**Xenopus tropicalis hspa1a (Heat shock protein family A (Hsp70) member 1A) [A0A6I8SRC1]**

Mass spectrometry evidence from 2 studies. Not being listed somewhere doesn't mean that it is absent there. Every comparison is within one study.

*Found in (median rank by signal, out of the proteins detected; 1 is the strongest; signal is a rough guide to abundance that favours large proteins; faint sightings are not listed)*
* back skin [no. 680 of 2100 (1 study)]
* toe tip [no. 840 of 2300 (1 study)]

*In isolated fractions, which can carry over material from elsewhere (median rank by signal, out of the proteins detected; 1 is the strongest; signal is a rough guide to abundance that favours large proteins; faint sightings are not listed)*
* skin, stratum corneum [no. 120 of 1200 (1 study)]

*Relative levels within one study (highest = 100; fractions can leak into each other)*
* back skin 100, toe tip 64, toe tip with claw 13

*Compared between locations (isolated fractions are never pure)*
* clawed inner toe tips vs back skin — Xenopus tropicalis — 7.4x lower (n=3)